== Zea mays LOC100284319, Abscisic acid receptor PYR1 [C4J0W6] ==

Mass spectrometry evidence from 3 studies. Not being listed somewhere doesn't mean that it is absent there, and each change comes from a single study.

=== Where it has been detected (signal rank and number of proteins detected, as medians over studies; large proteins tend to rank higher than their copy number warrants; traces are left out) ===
- root [rank 980 of 5200 (1 study)]
- leaf [rank 620 of 1500 (1 study)]

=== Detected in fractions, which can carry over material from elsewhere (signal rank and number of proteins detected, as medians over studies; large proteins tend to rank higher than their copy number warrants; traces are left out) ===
- root, soluble fraction [rank 19 of 1100 (1 study)]